## AK1 (Adenylate kinase isoenzyme 1) in Canis lupus

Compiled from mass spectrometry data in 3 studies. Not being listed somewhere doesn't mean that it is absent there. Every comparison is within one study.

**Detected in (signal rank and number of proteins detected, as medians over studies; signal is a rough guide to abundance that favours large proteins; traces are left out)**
  endothelial colony-forming cells	no. 740 of 7200 (1 study)
  SI-6 cells (Canis lupus familiaris with Influenza A virus)	no. 330 of 1300 (1 study)
  MDCK cells (Canis lupus familiaris with Influenza A virus)	no. 350 of 1300 (1 study)
  mammary tumor	no. 550 of 2000 (1 study)